**HTH-type transcriptional regulator XynR (xynR), Escherichia coli [P77300]**

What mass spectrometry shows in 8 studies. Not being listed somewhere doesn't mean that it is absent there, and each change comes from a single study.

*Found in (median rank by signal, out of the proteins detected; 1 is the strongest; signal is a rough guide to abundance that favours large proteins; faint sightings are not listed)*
  cultured cells [no. 1600 of 2500 (4 studies, 1200 to 1700)]
  cultured cells (Escherichia coli with Escherichia virus T7) [no. 1900 of 2700 (1 study)]

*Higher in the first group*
  periplasmic hGH production (PhoA signal peptide) vs empty vector [Escherichia coli W3110 Δrha cells carrying a rhamnose-inducible expression vector, grown in LB]: quantified only in PhoA-hGH (n=3)
  argR deletion vs wild type, both in glucose plus L-arginine [Escherichia coli BW25113 cells grown in M9 minimal medium]: quantified only in argR Arg (n=3)

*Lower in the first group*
  editing-deficient IleRS vs wild-type IleRS, both with clpB deletion and norvaline added [Escherichia coli K-12 cells]: 1.6x (n=4)
  glucose plus casamino acids vs glucose only, argR deletion [Escherichia coli BW25113 cells grown in M9 minimal medium]: 1.7x (n=3)